# Daphnia magna APZ42_015376 (Beta-klotho) [A0A0P5E6X9]

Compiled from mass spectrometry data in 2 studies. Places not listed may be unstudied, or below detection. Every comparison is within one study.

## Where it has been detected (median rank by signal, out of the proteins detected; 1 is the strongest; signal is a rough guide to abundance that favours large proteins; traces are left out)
- gut	#190 of 5000 (1 study)
- whole body	#330 of 4400 (1 study)
- whole organism	#530 of 2300 (1 study)

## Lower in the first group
- polystyrene microplastics vs control — whole Daphnia magna — 1.9x (n=5)